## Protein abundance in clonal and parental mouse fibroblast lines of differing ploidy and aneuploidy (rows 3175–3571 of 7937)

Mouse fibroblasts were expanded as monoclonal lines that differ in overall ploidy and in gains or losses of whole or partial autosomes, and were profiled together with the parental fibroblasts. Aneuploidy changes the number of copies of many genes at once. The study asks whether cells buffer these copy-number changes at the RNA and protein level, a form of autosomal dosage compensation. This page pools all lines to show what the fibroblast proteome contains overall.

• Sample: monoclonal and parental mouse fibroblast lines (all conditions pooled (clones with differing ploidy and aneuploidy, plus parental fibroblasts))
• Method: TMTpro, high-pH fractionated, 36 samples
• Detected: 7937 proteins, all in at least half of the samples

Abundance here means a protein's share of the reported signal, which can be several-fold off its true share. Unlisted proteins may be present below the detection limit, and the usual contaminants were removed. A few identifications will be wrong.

Symbol	Protein id	Protein name	Share (ppm)	Detected in
P2rx4	Q9Z257	P2X purinoceptor	57	36/36
Aup1	Q3TBX5	Lipid droplet-regulating VLDL assembly factor AUP1	57	36/36
Derl1	Q3UGB8	Derlin	57	36/36
Ubl5	E0CZB3	Ubiquitin-like protein 5	57	36/36
Ikbkb	O88351	Inhibitor of nuclear factor kappa-B kinase subunit beta	57	36/36
Pelo	Q3THL5	Protein pelota homolog	57	36/36
Anapc4	Q91W96	Anaphase-promoting complex subunit 4	57	36/36
Akap13	A0A140LJJ5	submitted name: A kinase (PRKA) anchor protein 13	57	36/36
Ripk2	P58801	Receptor-interacting serine/threonine-protein kinase 2	57	36/36
Ndrg3	Q9QYF9	Protein NDRG3	57	36/36
Gm2a	Q5F1Z8	submitted name: Gm2a protein	57	36/36
Vasn	Q9CZT5	Vasorin	57	36/36
Iws1	Q8C1D8	Protein IWS1 homolog	57	36/36
Cdr2l	B7ZMV4	submitted name: Cdr2l protein	57	36/36
Tmem209	Q8BRG8	Transmembrane protein 209	57	36/36
Hexim1	Q8R409	Protein HEXIM1	57	36/36
Ubr1	O70481	E3 ubiquitin-protein ligase UBR1	57	36/36
Adgrl2	A0A0G2JGM8	submitted name: Adhesion G protein-coupled receptor L2	57	36/36
Nudcd3	Q8R1N4	NudC domain-containing protein 3	56	36/36
Vps33a	Q80XK7	Vacuolar protein sorting-associated protein 33A	56	36/36
Serpina3h	A2RTV1	submitted name: Serpina3h protein	56	36/36
Gopc	K3W4Q9	submitted name: Golgi associated PDZ and coiled-coil motif containing	56	36/36
Coq8b	E9QLB8	submitted name: Coenzyme Q8B	56	36/36
Rmdn3	Q3UJU9	Regulator of microtubule dynamics protein 3	56	36/36
Med23	E9QNV2	Mediator of RNA polymerase II transcription subunit 23	56	36/36
Ttc1	Q3TDF3	submitted name: Uncharacterized protein	56	36/36
Sdcbp	O08992	Syntenin-1	56	36/36
Fam91a1	Q3UVG3	Protein FAM91A1	56	36/36
Htt	G3X9H5	submitted name: Huntingtin	56	36/36
Syvn1	A0A0R4J1R1	RING-type E3 ubiquitin transferase	56	36/36
Ddx24	F8WJA0	ATP-dependent RNA helicase	56	36/36
Helb	Q6NVF4	DNA helicase B	56	36/36
Reps1	O54916	RalBP1-associated Eps domain-containing protein 1	56	36/36
Anp32e	P97822	Acidic leucine-rich nuclear phosphoprotein 32 family member E	56	36/36
Rpa3	Q9CQ71	Replication protein A 14 kDa subunit	56	36/36
Dhx8	Q5DTN5	RNA helicase	56	36/36
Ube2d3	A0A0G2JGL0	Ubiquitin-conjugating enzyme E2 D3	56	36/36
Hmbs	P22907	Porphobilinogen deaminase	56	36/36
Apoo	Q9DCZ4	MICOS complex subunit Mic26	56	36/36
Atf1	P81269	Cyclic AMP-dependent transcription factor ATF-1	56	36/36
Mrpl58	Q8R035	Large ribosomal subunit protein mL62	56	36/36
Phax	Q9JJT9	Phosphorylated adapter RNA export protein	56	36/36
mKIAA0687	Q6ZQ68	non-specific serine/threonine protein kinase	56	18/36
Cep55	Q8BT07	Centrosomal protein of 55 kDa	56	36/36
Tbk1	A1L361	submitted name: TANK-binding kinase 1	56	36/36
Sorbs2	A0A0S3CWK3	submitted name: NArgBP2	56	36/36
Ube2r2	Q6ZWZ2	Ubiquitin-conjugating enzyme E2 R2	56	36/36
Tmem263	Q9DAM7	Transmembrane protein 263	56	36/36
Dynll2	Q9D0M5	Dynein light chain 2, cytoplasmic	56	36/36
Qtrt1	Q9JMA2	Queuine tRNA-ribosyltransferase catalytic subunit 1	56	36/36
Itpa	Q9D892	Inosine triphosphate pyrophosphatase	56	36/36
Znf512	Q69Z99	Zinc finger protein 512	55	36/36
Rbm27	Q5SFM8	RNA-binding protein 27	55	36/36
Itga3	Q62470	Integrin alpha-3	55	36/36
Gm45837	F7D3W5	Phosphodiesterase	55	36/36
Ncbp2	A0A1S6GWH8	Nuclear cap-binding protein subunit 2	55	36/36
Atg7	A0A0A0MQN4	Ubiquitin-like modifier-activating enzyme ATG7	55	36/36
Fut8	Q9WTS2	Alpha-(1,6)-fucosyltransferase	55	36/36
Ppan	Q91YU8	Suppressor of SWI4 1 homolog	55	36/36
Ddx52	Q8K301	Probable ATP-dependent RNA helicase DDX52	55	36/36
Mettl13	Q91YR5	eEF1A lysine and N-terminal methyltransferase	55	36/36
Spryd7	Q3TFQ1	SPRY domain-containing protein 7	55	36/36
Agpat3	Q9D517	1-acyl-sn-glycerol-3-phosphate acyltransferase gamma	55	36/36
Nxn	P97346	Nucleoredoxin	55	36/36
Dapk3	O54784	Death-associated protein kinase 3	55	36/36
Cdc40	Q9DC48	Pre-mRNA-processing factor 17	55	36/36
Rrp9	Q91WM3	U3 small nucleolar RNA-interacting protein 2	55	36/36
Commd2	Q497T6	submitted name: COMM domain containing 2	55	36/36
Smg1	Q8BKX6	Serine/threonine-protein kinase SMG1	55	36/36
Ubxn7	G5E8R8	UBX domain-containing protein 7	55	36/36
Akap8l	A0A494B9L0	submitted name: A kinase (PRKA) anchor protein 8-like	55	36/36
Zfpl1	Q9DB43	Zinc finger protein-like 1	55	36/36
Nqo2	Q9CVF5	Flavodoxin-like fold domain-containing protein	55	36/36
Pwp1	Q99LL5	Periodic tryptophan protein 1 homolog	55	36/36
Klc2	Q91YS4	Kinesin light chain	55	36/36
Atp6v1f	Q9D1K2	V-type proton ATPase subunit F	55	36/36
Pin1	Q3UTI7	Peptidyl-prolyl cis-trans isomerase	55	36/36
Kif3a	B1AQZ2	Kinesin-like protein	55	36/36
Cant1	Q8VCF1	Soluble calcium-activated nucleotidase 1	55	36/36
Cwc15	Q9JHS9	Spliceosome-associated protein CWC15 homolog	55	36/36
Ccdc51	Q3URS9	Mitochondrial potassium channel	55	36/36
Cdk9	Q99J95	Cyclin-dependent kinase 9	55	36/36
Fads3	Q3T9H9	Cytochrome b5 heme-binding domain-containing protein	55	36/36
Rfc5	Q3UDK3	AAA+ ATPase domain-containing protein	54	36/36
Rbpj	P31266	Recombining binding protein suppressor of hairless	54	36/36
Dnajb12	Q8C4C9	submitted name: DnaJ heat shock protein family (Hsp40) member B12	54	36/36
Nqo1	Q64669	NAD(P)H dehydrogenase [quinone] 1	54	36/36
Cln5	B2RUP8	submitted name: Ceroid-lipofuscinosis, neuronal 5	54	36/36
Npepl1	Q3U199	Cytosol aminopeptidase domain-containing protein	54	36/36
Tamm41	G5E881	Phosphatidate cytidylyltransferase, mitochondrial	54	36/36
Abcd1	P48410	ATP-binding cassette sub-family D member 1	54	36/36
Leng8	D3YWS8	submitted name: Leukocyte receptor cluster (LRC) member 8	54	36/36
Tacc2	Q3UL40	Transforming acidic coiled-coil-containing protein C-terminal domain-containing protein	54	36/36
Kifbp	Q6ZPU9	KIF-binding protein	54	36/36
Tmem19	Q91W52	Transmembrane protein 19	54	36/36
Tfe3	A2AEW1	submitted name: Transcription factor E3	54	36/36
Polr1b	P70700	DNA-directed RNA polymerase I subunit RPA2	54	36/36
Mapk9	Q5NCK8	Stress-activated protein kinase JNK	54	36/36
Crabp2	P22935	Cellular retinoic acid-binding protein 2	54	36/36
Wasl	Q7TPN5	submitted name: Wiskott-Aldrich syndrome-like (Human)	54	36/36
Numb	Q9QZS3	Protein numb homolog	54	36/36
Irs1	P35569	Insulin receptor substrate 1	54	36/36
Coa3	Q9D2R6	Cytochrome c oxidase assembly factor 3 homolog, mitochondrial	54	36/36
Nherf2	A0A0R4IZX2	Na(+)/H(+) exchange regulatory cofactor NHE-RF	54	36/36
Dok1	P97465	Docking protein 1	54	36/36
Ublcp1	Q8BGR9	Ubiquitin-like domain-containing CTD phosphatase 1	54	36/36
Inpp5a	Q3TZT4	inositol-polyphosphate 5-phosphatase	54	36/36
Gtf2e2	Q9D902	General transcription factor IIE subunit 2	54	36/36
Smarca2	H3BLH0	submitted name: SWI/SNF related, matrix associated, actin dependent regulator of chromatin, subfamily a, member 2	54	36/36
Snrpe	P62305	Small nuclear ribonucleoprotein E	54	36/36
Card19	B2RV71	submitted name: Uncharacterized protein	54	36/36
Commd10	Q8JZY2	COMM domain-containing protein 10	53	36/36
Chchd6	Q91VN4	MICOS complex subunit Mic25	53	36/36
Cox17	Q3UJM3	Cytochrome c oxidase copper chaperone	53	36/36
Ptgis	O35074	Prostacyclin synthase	53	36/36
Nmt2	O70311	Glycylpeptide N-tetradecanoyltransferase 2	53	36/36
Bsdc1	Q80Y55	BSD domain-containing protein 1	53	36/36
Mocs3	A2BDX3	Adenylyltransferase and sulfurtransferase MOCS3	53	36/36
Sypl1	Q3TVX7	MARVEL domain-containing protein	53	36/36
Emg1	Q542P8	Ribosomal RNA small subunit methyltransferase NEP1	53	36/36
Uchl3	Q9JKB1	Ubiquitin carboxyl-terminal hydrolase isozyme L3	53	36/36
Ptprs	B0V2N1	Receptor-type tyrosine-protein phosphatase S	53	36/36
Nrm	Q8VC65	Nurim	53	36/36
Tax1bp3	Q9DBG9	Tax1-binding protein 3	53	36/36
Adcy6	F8VQ52	Adenylate cyclase type 6	53	36/36
Prkg1	Q8BND1	cGMP-dependent protein kinase	53	36/36
Parvb	Q3UGT9	submitted name: Parvin, beta	53	36/36
Use1	E9Q496	Vesicle transport protein USE1	53	36/36
Exosc7	Q7TMX6	Ribosomal RNA-processing protein 42	53	36/36
Mavs	Q8VCF0	Mitochondrial antiviral-signaling protein	53	36/36
Ankmy2	Q3TPE9	Ankyrin repeat and MYND domain-containing protein 2	53	36/36
Ptpmt1	Q3U926	submitted name: Uncharacterized protein	52	36/36
Lpcat1	Q3TFD2	Lysophosphatidylcholine acyltransferase 1	52	36/36
Ndufb4	Q4VAE8	NADH dehydrogenase [ubiquinone] 1 beta subcomplex subunit 4	52	36/36
Trip6	B2RS30	submitted name: Thyroid hormone receptor interactor 6	52	36/36
Selenos	Q9BCZ4	Selenoprotein S	52	36/36
Ehmt1	A0A0H2UH19	submitted name: Euchromatic histone methyltransferase 1	52	36/36
Tor1a	Q9ER39	Torsin-1A	52	36/36
A0A087WQH8	A0A087WQH8	submitted name: Solute carrier family 35, member A4	52	36/36
Pigk	Q9CXY9	GPI-anchor transamidase	52	36/36
Aida	Q8C4Q6	Axin interactor, dorsalization-associated protein	52	36/36
Wwc2	Q6NXJ0	Protein WWC2	52	36/36
Enoph1	Q8BGB7	Enolase-phosphatase E1	52	36/36
Ergic2	Q9CR89	Endoplasmic reticulum-Golgi intermediate compartment protein 2	52	36/36
Kri1	Q8VDQ9	Protein KRI1 homolog	52	36/36
Mrpl47	Q8K2Y7	Large ribosomal subunit protein uL29m	52	36/36
Cbr2	P08074	Carbonyl reductase [NADPH] 2	52	36/36
Neu1	O35657	Sialidase-1	52	36/36
Ankrd13a	Q80UP5	Ankyrin repeat domain-containing protein 13A	52	36/36
Smap2	Q7TN29	Stromal membrane-associated protein 2	52	36/36
Scamp4	Q3TGX0	Secretory carrier-associated membrane protein	52	36/36
Mrpl43	Q5RL20	Large ribosomal subunit protein mL43	52	36/36
Utp25	Q8BTT6	U3 small nucleolar RNA-associated protein 25 homolog	52	36/36
Chlsn	Q9CXL3	Cholesin	52	36/36
Tmem9b	Q9JJR8	Transmembrane protein 9B	52	36/36
Sqle	Q3TQK8	Squalene monooxygenase	52	36/36
Ddhd2	Q80Y98	Triacylglycerol hydrolase DDHD2	52	36/36
Spats2	Q8K1N4	Spermatogenesis-associated serine-rich protein 2	52	36/36
Tbc1d23	A0A2I3BRD1	TBC1 domain family member 23	52	36/36
IntS13	Q8QZV7	Integrator complex subunit 13	52	36/36
Hmgb3	O54879	High mobility group protein B3	52	36/36
Pex3	Q8C6F0	Peroxisomal assembly protein PEX3	52	36/36
Trmt5	Q9D0C4	tRNA (guanine(37)-N(1))-methyltransferase	52	36/36
Mtmr6	Q8VE11	Phosphatidylinositol-3,5-bisphosphate 3-phosphatase MTMR6	52	36/36
Nrp1	P97333	Neuropilin-1	52	36/36
Optn	Q8K3K8	Optineurin	52	36/36
Cst3	P21460	Cystatin-C	51	36/36
Setd2	E9Q5F9	Histone-lysine N-methyltransferase SETD2	51	36/36
Acsf3	Q3URE1	Malonate--CoA ligase ACSF3, mitochondrial	51	36/36
Eipr1	Q8K0G5	EARP and GARP complex-interacting protein 1	51	36/36
Hat1	A2ATU9	Histone acetyltransferase type B catalytic subunit	51	36/36
Sdhc	Q5XK33	Succinate dehydrogenase cytochrome b560 subunit, mitochondrial	51	36/36
Pum1	Q3UR00	Pumilio homolog 1	51	36/36
Ap1s1	P61967	AP-1 complex subunit sigma-1A	51	36/36
Rab8b	Q0PD49	Ras-related protein Rab-8B	51	36/36
Mmab	Q9D273	Corrinoid adenosyltransferase MMAB	51	36/36
Arhgef11	Q68FM7	submitted name: Rho guanine nucleotide exchange factor (GEF) 11	51	36/36
Taok3	Q8BYC6	Serine/threonine-protein kinase TAO3	51	36/36
Urod	P70697	Uroporphyrinogen decarboxylase	51	36/36
Nhlrc2	Q8BZW8	NHL repeat-containing protein 2	51	36/36
Tcaf2	Q921K8	TRPM8 channel-associated factor 2	51	36/36
Ddt	O35215	D-dopachrome decarboxylase	51	36/36
Bri3bp	Q8BXV2	BRI3-binding protein	51	36/36
Vps4a	Q3TDX2	vesicle-fusing ATPase	51	36/36
Iqgap3	B9EKT6	submitted name: IQ motif containing GTPase activating protein 3	51	36/36
Golga7	Q91W53	Golgin subfamily A member 7	51	36/36
Elac2	Q3U0M8	Zinc phosphodiesterase ELAC protein 2	51	36/36
Nop53	Q8BK35	Ribosome biogenesis protein NOP53	51	36/36
Arl6ip1	Q3THR3	ADP-ribosylation factor-like protein 6-interacting protein 1	51	36/36
Cdc123	Q8CII2	Translation initiation factor eIF2 assembly protein	51	36/36
Lzic	Q8K3C3	Protein LZIC	51	36/36
Osbpl1a	Q91XL9	Oxysterol-binding protein-related protein 1	51	36/36
Gtf2f2	Q8R0A0	General transcription factor IIF subunit 2	51	36/36
Tyms	Q544L2	Thymidylate synthase	50	36/36
Amacr	O09174	Alpha-methylacyl-CoA racemase	50	36/36
Mrps35	A0A0R4J0L6	submitted name: Mitochondrial ribosomal protein S35	50	36/36
Ctif	E9Q1U6	submitted name: CBP80/20-dependent translation initiation factor	50	36/36
Sumf1	Q8R0F3	Formylglycine-generating enzyme	50	36/36
Spg7	Q3ULF4	Mitochondrial inner membrane m-AAA protease component paraplegin	50	36/36
Trip13	Q3UA06	Pachytene checkpoint protein 2 homolog	50	36/36
Edem3	A0A087WQK5	alpha-1,2-Mannosidase	50	36/36
Osgep	Q58EU1	N(6)-L-threonylcarbamoyladenine synthase	50	36/36
Map1lc3b	Q2TBF9	submitted name: Microtubule-associated protein 1 light chain 3 beta	50	36/36
Slc7a1	Q09143	High affinity cationic amino acid transporter 1	50	36/36
Tmem126a	Q9D8Y1	Transmembrane protein 126A	50	36/36
Vps39	Q3USV9	CNH domain-containing protein	50	36/36
Atl2	Q6PA06	Atlastin-2	50	36/36
Rida	P52760	2-iminobutanoate/2-iminopropanoate deaminase	50	36/36
Bola2	Q8BGS2	BolA-like protein 2	50	36/36
Trappc5	Q9CQA1	Trafficking protein particle complex subunit 5	50	36/36
Armt1	A6H630	Damage-control phosphatase ARMT1	50	36/36
Dhx37	Q6NZL1	RNA helicase	50	36/36
Ppil2	Q9D787	RING-type E3 ubiquitin-protein ligase PPIL2	50	36/36
Rrp8	E9PVA2	Ribosomal RNA-processing protein 8	50	36/36
Ints6	Q6PCM2	Integrator complex subunit 6	50	36/36
Yipf4	Q8C407	Protein YIPF4	50	36/36
Slc4a1ap	E9PX68	submitted name: Solute carrier family 4 (anion exchanger), member 1, adaptor protein	50	36/36
Ascc2	Q91WR3	Activating signal cointegrator 1 complex subunit 2	50	36/36
Man1c1	Q6NXK9	alpha-1,2-Mannosidase	50	36/36
Hmga2	P52927	High mobility group protein HMGI-C	50	36/36
Lman2l	D3Z4P2	submitted name: Lectin, mannose-binding 2-like	50	36/36
Tmem120a	Q8C1E7	Transmembrane protein 120A	50	36/36
Echdc3	Q9D7J9	Enoyl-CoA hydratase domain-containing protein 3, mitochondrial	50	36/36
Ccdc186	Q8C9S4	Coiled-coil domain-containing protein 186	50	36/36
Tulp3	O88413	Tubby-related protein 3	49	36/36
Fcgrt	Q6PKB0	IgG receptor FcRn large subunit p51	49	36/36
Gstz1	Q9WVL0	Maleylacetoacetate isomerase	49	36/36
Il1rap	Q61730	Interleukin-1 receptor accessory protein	49	36/36
Eng	Q5IRN0	submitted name: S-endoglin	49	36/36
Myd88	Q0PM15	Myeloid differentiation primary response protein MyD88	49	36/36
Kntc1	Q8C3Y4	Kinetochore-associated protein 1	49	36/36
Srp9	P49962	Signal recognition particle 9 kDa protein	49	36/36
Slc35b2	Q3TJQ2	Adenosine 3'-phospho 5'-phosphosulfate transporter 1	49	36/36
Eppk1	Q8R0W0	Epiplakin	49	36/36
Pde4d	E9PVU7	Phosphodiesterase	49	36/36
Tap2	Q80WF7	ABC-type antigen peptide transporter	49	36/36
Ngdn	Q9DB96	Neuroguidin	49	36/36
Mtpap	Q9D0D3	Poly(A) RNA polymerase, mitochondrial	49	36/36
Babam1	Q3UI43	BRISC and BRCA1-A complex member 1	49	36/36
Spryd4	Q91WK1	SPRY domain-containing protein 4	49	36/36
2900026A02Rik	A0A1B0GR85	submitted name: RIKEN cDNA 2900026A02 gene	49	36/36
Timm23	Q9CXU4	Mitochondrial import inner membrane translocase subunit TIM23	49	36/36
Strn4	P58404	Striatin-4	49	36/36
Frmd4a	H3BIZ7	submitted name: FERM domain containing 4A	49	36/36
Sirpa	Q6P6I8	submitted name: Signal-regulatory protein alpha	49	36/36
Mipep	A6H611	Mitochondrial intermediate peptidase	49	36/36
Synj1	D3Z656	phosphoinositide 5-phosphatase	49	36/36
Mrps2	Q8BQ99	28S ribosomal protein S2, mitochondrial	49	36/36
Vps28	Q9D1C8	Vacuolar protein sorting-associated protein 28 homolog	49	36/36
Nudcd2	Q9CQ48	NudC domain-containing protein 2	49	36/36
Gsdmd	Q9D8T2	Gasdermin-D	49	36/36
Vipas39	Q3UM95	Spermatogenesis-defective protein 39 homolog	49	36/36
Prpf38a	B2RTE3	Pre-mRNA-splicing factor 38A	49	36/36
Esf1	A2APY6	submitted name: ESF1, nucleolar pre-rRNA processing protein, homolog (S. cerevisiae)	49	36/36
Commd3	Q63829	COMM domain-containing protein 3	49	36/36
Gpkow	Q56A08	G-patch domain and KOW motifs-containing protein	49	36/36
Stk39	Q9Z1W9	STE20/SPS1-related proline-alanine-rich protein kinase	49	36/36
Eno3	P21550	Beta-enolase	49	36/36
Rexo4	Q6PAQ4	RNA exonuclease 4	49	36/36
Fam20b	Q8VCS3	Glycosaminoglycan xylosylkinase	49	36/36
Carmil1	Q6EDY6	F-actin-uncapping protein LRRC16A	49	36/36
Nrp2	O35375	Neuropilin-2	49	36/36
Sos1	Q62245	Son of sevenless homolog 1	49	36/36
Cfap20	Q8BTU1	Cilia- and flagella-associated protein 20	49	36/36
Igf1r	Q60751	Insulin-like growth factor 1 receptor	49	36/36
Npr3	P70180	Atrial natriuretic peptide receptor 3	49	36/36
Ccdc50	A0A668KL36	submitted name: Coiled-coil domain containing 50	49	36/36
Timp1	P12032	Metalloproteinase inhibitor 1	48	36/36
Arhgef10	Q3UGZ6	DH domain-containing protein	48	36/36
Tefm	Q5SSK3	Transcription elongation factor, mitochondrial	48	36/36
Ppp1r13l	Q5I1X5	RelA-associated inhibitor	48	36/36
Hspbp1	Q99P31	Hsp70-binding protein 1	48	36/36
Commd6	Q3V4B5	COMM domain-containing protein 6	48	36/36
Ftl1	Q9CPX4	Ferritin	48	36/36
Akap1	O08715	A-kinase anchor protein 1, mitochondrial	48	36/36
Gtf3c3	Q3TMP1	submitted name: General transcription factor IIIC, polypeptide 3	48	36/36
Prkd2	Q8BZ03	Serine/threonine-protein kinase D2	48	36/36
Pgs1	B9EKS7	CDP-diacylglycerol--glycerol-3-phosphate 3-phosphatidyltransferase	48	36/36
Snx8	Q8CFD4	Sorting nexin-8	48	36/36
Gcsh	Q91WK5	Glycine cleavage system H protein, mitochondrial	48	36/36
Zc3h14	Q8BJ05	Zinc finger CCCH domain-containing protein 14	48	36/36
Eri3	Q8C460	ERI1 exoribonuclease 3	48	36/36
Smarcd1	Q61466	SWI/SNF-related matrix-associated actin-dependent regulator of chromatin subfamily D member 1	48	36/36
Ddrgk1	Q80WW9	DDRGK domain-containing protein 1	48	36/36
Mrtfb	A0A8D4USI8	submitted name: Megakaryoblastic leukemia 2 isoform named SOLOIST	48	36/36
Tma7	Q8K003	Translation machinery-associated protein 7	48	36/36
Vti1a	O89116	Vesicle transport through interaction with t-SNAREs homolog 1A	48	36/36
Pdk1	Q8BFP9	[Pyruvate dehydrogenase (acetyl-transferring)] kinase isozyme 1, mitochondrial	48	36/36
Gclc	Q3TEF1	Glutamate--cysteine ligase	48	36/36
Sumo1	P63166	Small ubiquitin-related modifier 1	48	36/36
Foxp1	D3Z6Q3	submitted name: Forkhead box P1	48	36/36
Ppm1l	Q8BHN0	Protein phosphatase 1L	48	36/36
Macrod1	Q922B1	ADP-ribose glycohydrolase MACROD1	48	36/36
Maea	Q4VC33	E3 ubiquitin-protein transferase MAEA	48	36/36
Ube2j1	Q9JJZ4	Ubiquitin-conjugating enzyme E2 J1	48	36/36
Gadd45gip1	Q9CR59	Large ribosomal subunit protein mL64	48	36/36
Tbc1d17	Q3UDU6	Rab-GAP TBC domain-containing protein	48	36/36
Lcmt1	A0A0U1RNF2	Leucine carboxyl methyltransferase 1	48	36/36
Pqbp1	Q91VJ5	Polyglutamine-binding protein 1	48	36/36
Smtn	D3Z3Q3	submitted name: Smoothelin	48	36/36
Ncdn	Q9Z0E0	Neurochondrin	48	36/36
Abr	A0A571BG95	Active breakpoint cluster region-related protein	48	36/36
Tmem106b	Q80X71	Transmembrane protein 106B	47	36/36
Arhgap31	A6X8Z5	Rho GTPase-activating protein 31	47	36/36
Emc4	Q9CZX9	ER membrane protein complex subunit 4	47	36/36
Prkdc	P97313	DNA-dependent protein kinase catalytic subunit	47	36/36
Atp2b4	D1FNM9	Calcium-transporting ATPase	47	36/36
Slc12a2	E9QM38	submitted name: Solute carrier family 12, member 2	47	36/36
Ttc39b	Q8BYY4	Tetratricopeptide repeat protein 39B	47	36/36
Smoc2	Q8CD91	SPARC-related modular calcium-binding protein 2	47	36/36
Ints7	A0A0R4J0E4	Integrator complex subunit 7	47	36/36
Wipi1	Q8R3E3	WD repeat domain phosphoinositide-interacting protein 1	47	36/36
Kat7	Q5SVQ0	Histone acetyltransferase KAT7	47	36/36
Cpne8	Q9DC53	Copine-8	47	36/36
Iah1	Q9DB29	Isoamyl acetate-hydrolyzing esterase 1 homolog	47	36/36
Ier3ip1	Q9CR20	Immediate early response 3-interacting protein 1	47	36/36
Cdk16	Q543G3	Protein kinase domain-containing protein	47	36/36
Npm3	Q9CPP0	Nucleoplasmin-3	47	36/36
Mrpl4	Q9DCU6	Large ribosomal subunit protein uL4m	47	36/36
Cert1	Q9EQG9	Ceramide transfer protein	47	36/36
Wapl	Q65Z40	Wings apart-like protein homolog	47	36/36
Txndc9	Q9CQ79	Thioredoxin domain-containing protein 9	47	36/36
Ralgapa1	A0A2I3BRX9	submitted name: Ral GTPase activating protein, alpha subunit 1	47	36/36
Zc3h13	A0A2I3BPQ5	submitted name: Zinc finger CCCH type containing 13	47	36/36
Slc12a9	Q99MR3	Solute carrier family 12 member 9	47	36/36
Galnt10	Q5SQF9	Polypeptide N-acetylgalactosaminyltransferase	47	36/36
Cryz	P47199	Quinone oxidoreductase	47	36/36
Gemin4	Q3URX8	Gem-associated protein 4	47	36/36
Tnfrsf23	Q9ER63	Tumor necrosis factor receptor superfamily member 23	47	36/36
Drap1	D3YY09	submitted name: Dr1 associated protein 1 (negative cofactor 2 alpha)	47	36/36
Amdhd2	F6UP77	N-acetylglucosamine-6-phosphate deacetylase	47	36/36
Fcho2	Q3UQN2	F-BAR domain only protein 2	47	36/36
Gpnmb	Q3TAV1	PKD domain-containing protein	47	36/36
Smpd2	O70572	Sphingomyelin phosphodiesterase 2	46	36/36
Gprin3	B2RQZ6	submitted name: GPRIN family member 3	46	36/36
ATP8	A0A141CM32	ATP synthase protein 8	46	36/36
Pip4p2	Q9CZX7	Type 2 phosphatidylinositol 4,5-bisphosphate 4-phosphatase	46	36/36
Mak16	Q8BGS0	Protein MAK16 homolog	46	36/36
Rap2c	Q8BU31	Ras-related protein Rap-2c	46	36/36
Tubb3	Q9ERD7	Tubulin beta-3 chain	46	36/36
Stat2	Q3UDU1	Signal transducer and activator of transcription	46	36/36
Parp4	E9PYK3	Protein mono-ADP-ribosyltransferase PARP4	46	36/36
Arl8a	Q8VEH3	ADP-ribosylation factor-like protein 8A	46	36/36
Sars2	Q9JJL8	Serine--tRNA ligase, mitochondrial	46	36/36
Pten	A0A024QYR9	Phosphatidylinositol 3,4,5-trisphosphate 3-phosphatase and dual-specificity protein phosphatase PTEN	46	36/36
Abraxas2	Z4YJY0	submitted name: BRISC complex subunit	46	36/36
Znf330	Q922H9	Zinc finger protein 330	46	36/36
Sppl2a	Q9JJF9	Signal peptide peptidase-like 2A	46	36/36
Wars2	Q9CYK1	Tryptophan--tRNA ligase, mitochondrial	46	36/36
K3W4R2	K3W4R2	submitted name: Myosin, heavy polypeptide 14	46	36/36
Nt5c3b	Q3UFY7	7-methylguanosine phosphate-specific 5'-nucleotidase	46	36/36
Psmg1	Q9JK23	Proteasome assembly chaperone 1	46	36/36
Csl	Q80X68	Citrate synthase	46	36/36
Ccdc12	Q8R344	Coiled-coil domain-containing protein 12	46	36/36
Atp6v1d	Q3U861	V-type proton ATPase subunit D	46	36/36
Rptor	A0A991EQV1	submitted name: Regulatory associated protein of MTOR, complex 1	46	36/36
Hsd17b8	A0A068BEQ2	submitted name: H2-K region protein 6	46	36/36
Eif2b1	Q99LC8	Translation initiation factor eIF2B subunit alpha	46	36/36
Rabl6	Q5U3K5	Rab-like protein 6	46	36/36
Mob1b	Q3UDM0	submitted name: MOB kinase activator 1B	46	18/36
Hax1	B9EJR4	HCLS1-associated protein X-1	46	36/36
Adi1	Q99JT9	Acireductone dioxygenase	46	36/36
Ubac2	Q8R1K1	Ubiquitin-associated domain-containing protein 2	46	36/36
Itgb2	P11835	Integrin beta-2	46	36/36
Rbm34	Q8C5L7	RNA-binding protein 34	46	36/36
Eri1	A0A0R4J0C8	submitted name: Exoribonuclease 1	46	36/36
Mtfr1l	Q9CWE0	Mitochondrial fission regulator 1-like	46	36/36
Gcc1	Q9D4H2	GRIP and coiled-coil domain-containing protein 1	46	36/36
Med12	A2AGH6	Mediator of RNA polymerase II transcription subunit 12	46	36/36
Irf2bp1	Q8R3Y8	Interferon regulatory factor 2-binding protein 1	46	36/36
Pola1	P33609	DNA polymerase alpha catalytic subunit	46	36/36
Zranb2	B2RRT9	Zinc finger Ran-binding domain-containing protein 2	46	36/36
Commd7	Q56A13	submitted name: Commd7 protein	46	36/36
Cd2bp2	Q69ZP6	submitted name: MKIAA1178 protein	46	36/36
Tmem167a	Q9CR64	Protein kish-A	46	36/36
Mrpl21	Q9D1N9	Large ribosomal subunit protein bL21m	46	36/36
Polr2g	P62488	DNA-directed RNA polymerase II subunit RPB7	46	36/36
Yif1a	Q91XB7	Protein YIF1A	46	36/36
Atp11c	E9QKK8	Phospholipid-transporting ATPase	46	36/36
Ctdp1	Q3U0S4	RNA polymerase II subunit A C-terminal domain phosphatase	46	36/36
Armc1	Q9D7A8	Armadillo repeat-containing protein 1	46	36/36
Babam2	Q8K3W0	BRISC and BRCA1-A complex member 2	45	36/36
Pak1	G5E884	non-specific serine/threonine protein kinase	45	36/36
Yars2	Q8BYL4	Tyrosine--tRNA ligase, mitochondrial	45	36/36
Hdac4	Q6NZM9	Histone deacetylase 4	45	36/36
Pom121	Q3U425	Nuclear envelope pore membrane protein POM 121C	45	36/36
Rtf1	A2AQ19	RNA polymerase-associated protein RTF1 homolog	45	36/36
Extl2	Q8C197	Glycosyl transferase 64 domain-containing protein	45	36/36
Krr1	Q8BGA5	KRR1 small subunit processome component homolog	45	36/36
Ints2	A0A1S6GWJ5	Integrator complex subunit 2	45	36/36
Urb2	B9EKU4	submitted name: URB2 ribosome biogenesis 2 homolog (S. cerevisiae)	45	36/36
Mcub	Q810S1	Calcium uniporter regulatory subunit MCUb, mitochondrial	45	36/36
Rhbdf1	Q6PIX5	Inactive rhomboid protein 1	45	36/36
Pin4	Q9CWW6	Peptidyl-prolyl cis-trans isomerase NIMA-interacting 4	45	36/36
Vamp4	O70480	Vesicle-associated membrane protein 4	45	36/36
Rcor1	Q8CFE3	REST corepressor 1	45	36/36
Hsd17b7	O88736	3-keto-steroid reductase/17-beta-hydroxysteroid dehydrogenase 7	45	36/36